**Tb927.10.13800 (hypothetical protein, conserved) in Trypanosoma brucei**

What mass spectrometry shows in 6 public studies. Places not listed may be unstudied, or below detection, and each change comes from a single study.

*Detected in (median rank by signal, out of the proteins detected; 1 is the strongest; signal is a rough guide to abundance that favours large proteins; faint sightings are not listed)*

• bloodstream form: #780 of 3900 (1 study)
• cultured cells: #800 of 3700 (4 studies, 100 to 1200)

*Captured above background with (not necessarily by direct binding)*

• streptavidin pull-downs of biotinylated proteins from Trypanosoma brucei bloodstream-form cells | PABP1-TurboID pull-down vs untagged wild-type control | quantified only in PABP1 bait (n=3)